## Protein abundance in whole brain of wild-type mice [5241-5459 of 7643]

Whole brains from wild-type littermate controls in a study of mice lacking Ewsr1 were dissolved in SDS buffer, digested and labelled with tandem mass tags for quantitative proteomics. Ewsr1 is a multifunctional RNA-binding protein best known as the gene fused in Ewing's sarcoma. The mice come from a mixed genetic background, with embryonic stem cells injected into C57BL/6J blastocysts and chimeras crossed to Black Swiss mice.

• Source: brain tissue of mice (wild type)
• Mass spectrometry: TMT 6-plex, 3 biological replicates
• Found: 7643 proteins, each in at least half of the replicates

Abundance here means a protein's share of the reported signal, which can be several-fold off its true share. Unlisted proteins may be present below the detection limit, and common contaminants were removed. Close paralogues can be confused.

| gene | description | amount (ppm) |
| --- | --- | --- |
| Cggbp1 | CGG triplet repeat-binding protein 1 | 19 |
| Tm7sf2 | Delta(14)-sterol reductase TM7SF2 | 19 |
| Magt1 | Magnesium transporter protein 1 | 19 |
| Fam3c | Fam3c protein | 19 |
| Ptdss2 | Phosphatidylserine synthase 2 | 19 |
| Csmd2 | Protein Csmd2 | 19 |
| Hikeshi | Protein Hikeshi | 19 |
| Ptpn4 | Tyrosine-protein phosphatase non-receptor type 4 | 19 |
| Yap1 | Putative uncharacterized protein | 19 |
| Nfx1 | Transcriptional repressor NF-X1 | 19 |
| Cgnl1 | Cgnl1 protein | 19 |
| Usp33 | Ubiquitin carboxyl-terminal hydrolase 33 | 19 |
| Glrx2 | Glrx2 protein | 18 |
| Fhip2a | FHF complex subunit HOOK interacting protein 2A | 18 |
| Sobp | Sine oculis-binding protein homolog | 18 |
| Creld2 | Protein disulfide isomerase Creld2 | 18 |
| Adpgk | ADP-dependent glucokinase | 18 |
| Pex1 | Peroxisomal ATPase PEX1 | 18 |
| Ighg2b | Protein Ighg2b | 18 |
| Ddr1 | Epithelial discoidin domain-containing receptor 1 | 18 |
| Pcdh19 | Protocadherin-19 | 18 |
| Slc6a4 | Transporter | 18 |
| Mrto4 | Mrto4 protein | 18 |
| Rbm27 | RNA-binding protein 27 | 18 |
| Fbxl20 | F-box/LRR-repeat protein 20 | 18 |
| Gbp9 | cDNA sequence BC057170 | 18 |
| Mrpl47 | Large ribosomal subunit protein uL29m | 18 |
| Ppp4r2 | Serine/threonine-protein phosphatase 4 regulatory subunit 2 | 18 |
| Rrm1 | Ribonucleoside-diphosphate reductase large subunit | 18 |
| Lhfpl2 | LHFPL tetraspan subfamily member 2 protein | 18 |
| Brix1 | Ribosome biogenesis protein BRX1 homolog | 18 |
| Lrig1 | Leucine-rich repeats and immunoglobulin-like domains protein 1 | 18 |
| Nhsl1 | NHS-like protein 1 | 18 |
| Coq4 | Ubiquinone biosynthesis protein COQ4 homolog, mitochondrial | 18 |
| Dcun1d5 | DCN1-like protein 5 | 18 |
| Grik5 | Glutamate receptor, ionotropic, kainate 5 (Gamma 2) | 18 |
| B3galt6 | Beta-1,3-galactosyltransferase 6 | 18 |
| Tulp3 | Tubby-related protein 3 | 18 |
| Ccdc141 | Coiled-coil domain-containing protein 141 | 18 |
| Amfr | Putative uncharacterized protein | 18 |
| Zc3h13 | Zinc finger CCCH domain-containing protein 13 | 18 |
| Tmem177 | Transmembrane protein 177 | 18 |
| Ift172 | Intraflagellar transport protein 172 homolog | 18 |
| Rab2b | Ras-related protein Rab-2B | 18 |
| Prelid3a | PRELI domain containing protein 3A | 18 |
| Cyb5d2 | Neuferricin | 18 |
| Usp35 | Ubiquitin carboxyl-terminal hydrolase | 18 |
| Slc22a17 | Solute carrier family 22 member 17 | 18 |
| Ddx18 | ATP-dependent RNA helicase DDX18 | 18 |
| Phkg2 | Phosphorylase b kinase gamma catalytic chain, liver/testis isoform | 18 |
| Dock6 | Dedicator of cytokinesis protein 6 | 18 |
| Nol9 | Polynucleotide 5'-hydroxyl-kinase NOL9 | 18 |
| P0C913 | Overexpressed in colon carcinoma 1 protein homolog | 18 |
| mKIAA0024 | MKIAA0024 protein | 18 |
| Stk38 | Serine/threonine-protein kinase 38 | 18 |
| Tatdn1 | Deoxyribonuclease TATDN1 | 18 |
| Ube2f | NEDD8-conjugating enzyme UBE2F | 18 |
| Rps29 | Small ribosomal subunit protein uS14 | 18 |
| Fam171a1 | Family with sequence similarity 171, member A1 | 18 |
| Vtn | Vitronectin | 18 |
| Stat6 | Signal transducer and transcription activator 6 | 18 |
| Med23 | Mediator of RNA polymerase II transcription subunit 23 | 18 |
| Tnip1 | TNFAIP3-interacting protein 1 | 18 |
| Tmed3 | Transmembrane emp24 domain-containing protein 3 | 18 |
| Mto1 | Mitochondrial translation optimization 1 homolog (S. cerevisiae), isoform CRA_b | 18 |
| Abcc1 | Multidrug resistance-associated protein 1 | 18 |
| Lrfn5 | Leucine-rich repeat and fibronectin type-III domain-containing protein 5 | 18 |
| Ephb6 | Ephrin type-B receptor 6 | 18 |
| Tpcn1 | Two pore calcium channel protein 1 | 18 |
| Tubb1 | Tubulin beta-1 chain | 18 |
| HBB1 | Hemoglobin beta chain subunit | 18 |
| Ciao3 | Cytosolic iron-sulfur assembly component 3 | 18 |
| Rpusd2 | Pseudouridylate synthase RPUSD2 | 18 |
| St3gal5 | Lactosylceramide alpha-2,3-sialyltransferase | 18 |
| Ascc1 | Activating signal cointegrator 1 complex subunit 1 | 18 |
| Cmtm5 | CKLF-like MARVEL transmembrane domain-containing protein 5 | 18 |
| Timm17b | Putative uncharacterized protein | 18 |
| Akt1s1 | Proline-rich AKT1 substrate 1 | 18 |
| Zfp148 | Zinc finger protein 148 | 18 |
| Colec12 | Collectin-12 | 18 |
| Uevld | Ubiquitin-conjugating enzyme E2 variant 3 | 18 |
| Mospd1 | Motile sperm domain-containing protein 1 | 18 |
| Zfand6 | AN1-type zinc finger protein 6 | 18 |
| Map3k12 | Mitogen-activated protein kinase kinase kinase 12 | 18 |
| Myrip | Rab effector MyRIP | 18 |
| Sybu | Syntabulin | 18 |
| Ubac1 | Ubiquitin-associated domain-containing protein 1 | 18 |
| Rmdn2 | Regulator of microtubule dynamics protein 2 | 18 |
| Ift22 | Intraflagellar transport protein 22 homolog | 18 |
| Unc5c | Netrin receptor UNC5C | 18 |
| Itih4 | Inter alpha-trypsin inhibitor, heavy chain 4 | 18 |
| Lamtor2 | Ragulator complex protein LAMTOR2 | 18 |
| Sdf2l1 | Stromal cell-derived factor 2-like protein 1 | 18 |
| Sec24a | Protein transport protein Sec24A | 18 |
| Cda | Cytidine deaminase | 18 |
| Trip10 | Cdc42-interacting protein 4 | 18 |
| Msl1 | Male-specific lethal 1 homolog | 18 |
| Nubp2 | Cytosolic Fe-S cluster assembly factor NUBP2 | 18 |
| Esf1 | ESF1, nucleolar pre-rRNA processing protein, homolog (S. cerevisiae) | 18 |
| Igtp | Immunity-related GTPase family M protein 3 | 18 |
| Iap | IgE-binding protein | 18 |
| Golm2 | Protein GOLM2 | 18 |
| Myo1e | Unconventional myosin-Ie | 18 |
| Trmt11 | tRNA (guanine(10)-N2)-methyltransferase homolog | 18 |
| Jmjd6 | Phosphatidylserine receptor transcript variant 2 | 17 |
| Krr1 | KRR1 small subunit processome component homolog | 17 |
| Saal1 | Protein SAAL1 | 17 |
| Dcun1d3 | DCN1-like protein 3 | 17 |
| Vps72 | Vacuolar protein sorting-associated protein 72 homolog | 17 |
| Ppp1r11 | Protein phosphatase 1 regulatory subunit 11 | 17 |
| Tns2 | Tensin-2 | 17 |
| Jagn1 | Protein jagunal homolog 1 | 17 |
| Smg9 | Nonsense-mediated mRNA decay factor SMG9 | 17 |
| Kcnj6 | G protein-activated inward rectifier potassium channel 2 | 17 |
| Timmdc1 | Complex I assembly factor TIMMDC1, mitochondrial | 17 |
| Pcf11 | Pre-mRNA cleavage complex 2 protein Pcf11 | 17 |
| Ubap2 | Ubiquitin-associated protein 2 | 17 |
| Mrpl30 | Large ribosomal subunit protein uL30m | 17 |
| Fbxl18 | Protein Fbxl18 | 17 |
| Slc7a2 | Low affinity cationic amino acid transporter 2 | 17 |
| Arih2 | Ariadne homolog 2 (Drosophila), isoform CRA_a | 17 |
| Ankrd50 | Protein Ankrd50 | 17 |
| Ebpl | Emopamil-binding protein-like | 17 |
| Slc25a53 | MCG115034, isoform CRA_c | 17 |
| Ubl7 | Ubiquitin-like 7 (Bone marrow stromal cell-derived) | 17 |
| Satb1 | DNA-binding protein SATB | 17 |
| Ercc1 | DNA excision repair protein ERCC-1 | 17 |
| Tmpo | Lamina-associated polypeptide 2, isoforms alpha/zeta | 17 |
| 2310022A10Rik | Protein 2310022A10Rik | 17 |
| Trmt1l | tRNA (guanine(27)-N(2))-dimethyltransferase | 17 |
| Fchsd2 | F-BAR and double SH3 domains protein 2 | 17 |
| Mrpl52 | Large ribosomal subunit protein mL52 | 17 |
| Tnfaip8l3 | Tumor necrosis factor alpha-induced protein 8-like protein 3 | 17 |
| Wbscr17 | UDP-N-acetyl-alpha-D-galactosamine:polypeptide N-acetylgalactosaminyltransferase | 17 |
| A2m | Alpha-2-macroglobulin-P | 17 |
| Med24 | Mediator of RNA polymerase II transcription subunit 24 | 17 |
| Xpot | Exportin-T | 17 |
| Prr7 | Proline-rich protein 7 | 17 |
| Cmtm4 | CKLF-like MARVEL transmembrane domain-containing protein 4 | 17 |
| Ucp3 | Uncoupling protein 3 (Mitochondrial, proton carrier) | 17 |
| Snapin | Putative uncharacterized protein | 17 |
| Dhrs11 | Dehydrogenase/reductase SDR family member 11 | 17 |
| Fam98a | Protein FAM98A | 17 |
| Sco2 | Protein SCO2 homolog, mitochondrial | 17 |
| Scd3 | Acyl-CoA desaturase 3 | 17 |
| Iws1 | Protein IWS1 homolog | 17 |
| Slc5a7 | High affinity choline transporter 1 | 17 |
| Lyrm7 | LYR motif containing 7 | 17 |
| Slc6a6 | Transporter | 17 |
| Pex6 | Peroxisomal ATPase PEX6 | 17 |
| Pctp | Phosphatidylcholine transfer protein | 17 |
| Ntmt1 | N-terminal Xaa-Pro-Lys N-methyltransferase 1 | 17 |
| Marchf5 | E3 ubiquitin-protein ligase MARCHF5 | 17 |
| Synpo2 | Synaptopodin-2 | 17 |
| Pcdhga5 | Cadherin domain-containing protein | 17 |
| Ppp2r2c | Serine/threonine-protein phosphatase 2A 55 kDa regulatory subunit B gamma isoform | 17 |
| Ube2e3 | Ubiquitin-conjugating enzyme E2 E3 | 17 |
| Fam98c | Protein Fam98c | 17 |
| Dvl3 | Segment polarity protein dishevelled homolog DVL-3 | 17 |
| Arl6ip1 | Putative uncharacterized protein | 17 |
| Exd2 | Exonuclease 3'-5' domain-containing protein 2 | 17 |
| Slc38a2 | Sodium-coupled neutral amino acid symporter 2 | 17 |
| Vangl2 | MKIAA1215 protein | 17 |
| Asah2 | N-acylsphingosine amidohydrolase 2 | 17 |
| Dapk1 | Death-associated protein kinase 1 | 17 |
| Stk3 | Serine/threonine-protein kinase 3 | 17 |
| Ogfrl1 | Opioid growth factor receptor-like protein 1 | 17 |
| Zbtb7a | Zbtb7a protein | 17 |
| Igk | Igk protein | 17 |
| Ireb2 | Iron-responsive element-binding protein 2 | 17 |
| Ptpn12 | Tyrosine-protein phosphatase non-receptor type 12 | 17 |
| Nek4 | NIMA (Never in mitosis gene a)-related expressed kinase 4 | 17 |
| Psmb8 | Proteasome subunit beta type 8 | 17 |
| Utp11 | Probable U3 small nucleolar RNA-associated protein 11 | 17 |
| F2 | Prothrombin | 17 |
| Romo1 | Reactive oxygen species modulator 1 | 17 |
| Ppm1k | Protein phosphatase 1K (PP2C domain containing) | 17 |
| Fam168a | Protein FAM168A | 17 |
| Q3TQI7 | Splicing factor C9orf78 homolog | 17 |
| Ubl3 | Putative uncharacterized protein | 17 |
| Parvb | Parvin, beta | 17 |
| Tmem165 | Putative divalent cation/proton antiporter TMEM165 | 17 |
| Mepce | 7SK snRNA methylphosphate capping enzyme | 17 |
| Snx9 | Sorting nexin | 17 |
| Eif2ak4 | Eukaryotic translation initiation factor 2-alpha kinase 4 | 17 |
| Sh3bp4 | SH3 domain-binding protein 4 | 17 |
| Afap1 | Actin filament-associated protein 1 | 17 |
| Xpo6 | Exportin-6 | 17 |
| Ttc21b | Tetratricopeptide repeat protein 21B | 17 |
| Gab2 | Growth factor receptor bound protein 2-associated protein 2 | 17 |
| Dpf3 | Zinc finger protein DPF3 | 17 |
| Cdr2l | Cdr2l protein | 17 |
| Tmem62 | Transmembrane protein 62 | 17 |
| Slc43a2 | Large neutral amino acids transporter small subunit 4 | 17 |
| Ddx41 | Probable ATP-dependent RNA helicase DDX41 | 17 |
| Pdzd11 | PDZ domain-containing protein 11 | 17 |
| Rftn1 | Raftlin | 17 |
| Hmbs | Porphobilinogen deaminase | 17 |
| Phospho2 | Pyridoxal phosphate phosphatase PHOSPHO2 | 17 |
| Brd2 | Bromodomain-containing protein 2 | 17 |
| Exph5 | Exophilin-5 | 17 |
| Hivep2 | Immunodeficiency virus type I enhancer binding protein 2 | 17 |
| Mrpl18 | Large ribosomal subunit protein uL18m | 17 |
| Sec61a2 | Protein transport protein Sec61 subunit alpha isoform 2 | 17 |
| Erg28 | Ergosterol biosynthetic protein 28 homolog | 17 |
| Znf800 | Zinc finger protein 800 | 17 |
| Nmd3 | 60S ribosomal export protein NMD3 | 17 |
| Nifk | MKI67 FHA domain-interacting nucleolar phosphoprotein | 16 |
| Tor1aip2 | Torsin-1A-interacting protein 2 | 16 |
| Mcrip1 | Mapk-regulated corepressor-interacting protein 1 | 16 |
| Fkbp1b | Peptidyl-prolyl cis-trans isomerase | 16 |
| Igsf1 | Immunoglobulin superfamily member 1 | 16 |
| Gabra5 | Gamma-aminobutyric acid receptor subunit alpha-5 | 16 |
| Gdpd5 | Glycerophosphodiester phosphodiesterase domain-containing protein 5 | 16 |
| Arc | Activity-regulated cytoskeleton-associated protein | 16 |
| Rbm45 | RNA-binding protein 45 | 16 |
| Ddx20 | DEAD-box corepressor DP103 alpha | 16 |
| Tefm | Transcription elongation factor, mitochondrial | 16 |
| Kcnh7 | Voltage-gated inwardly rectifying potassium channel KCNH7 | 16 |